Arabidopsis thaliana Protein NUCLEAR FUSION DEFECTIVE 2 (NFD2)

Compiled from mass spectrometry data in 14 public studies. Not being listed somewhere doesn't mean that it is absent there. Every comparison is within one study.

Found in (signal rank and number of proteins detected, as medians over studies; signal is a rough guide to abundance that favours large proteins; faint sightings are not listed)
* dry seed	#490 of 2800 (1 study)
* seed	#600 of 1400 (3 studies, 290 to 840)
* seedling	#3500 of 5500 (4 studies, 1600 to 4200)
* whole plant	#4400 of 8500 (2 studies, 3800 to 5000)

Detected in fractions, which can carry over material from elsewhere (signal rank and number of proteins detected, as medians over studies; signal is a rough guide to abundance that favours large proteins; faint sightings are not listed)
* seed, monosomes	#1200 of 6300 (1 study)

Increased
* seedlings of Arabidopsis thaliana Col-0; 150 mM NaCl for 2 days vs untreated, in Col-0: quantified only in Col-0 salt (n=3)

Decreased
* seeds of Arabidopsis thaliana Col-0; 26 h vs 6 h after imbibition: 2.5-fold (n=3)
* Arabidopsis thaliana Col-0 plants; carbon starvation vs control with carbon: 2.3-fold (n=4)
* Arabidopsis thaliana Col-0 plants; nitrogen starvation vs control with nitrogen: quantified only in control (n=4)
* Arabidopsis thaliana plants; carbon starvation vs control with carbon, in atg5 knockout: 3.9-fold (n=4)
* Arabidopsis thaliana plants; carbon starvation vs control with carbon, in atg7 knockout: quantified only in atg7 control (n=4)

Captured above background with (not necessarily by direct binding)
* pull-downs with beads from nucleoplasmic protein extract of Arabidopsis thaliana; AtGRP7 RNA-bait pull-down vs empty beads: 8.3-fold (n=4)
* AtGRP7 RNA-bait pull-downs from nuclear protein extract of Arabidopsis thaliana seedlings vs empty-bead pull-downs from nuclear protein extract of Arabidopsis thaliana seedlings; AtGRP7 RNA bait pull-down vs empty beads: 320-fold (n=4)
* streptavidin bead pull-downs of nucleoplasmic extracts from aerial parts of 14-day-old Arabidopsis thaliana Col-0 plants; pri-miR159a stem-loop RNA pull-down vs empty beads: 71-fold (n=4)